rpsI – Small ribosomal subunit protein uS9, Cupriavidus metallidurans [Q1LRC9]

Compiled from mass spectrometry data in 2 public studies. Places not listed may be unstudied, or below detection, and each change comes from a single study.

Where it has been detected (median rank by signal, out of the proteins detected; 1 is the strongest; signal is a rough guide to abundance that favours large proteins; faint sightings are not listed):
- cultured cells | #320 of 1900 (2 studies, 170 to 470)

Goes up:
- Cupriavidus metallidurans CH34 cells in mineral water; copper ions (3 days) vs untreated: 2x (n=3)
- Cupriavidus metallidurans CH34 cells in mineral water; copper ions (4 days) vs untreated: 2.8x (n=3)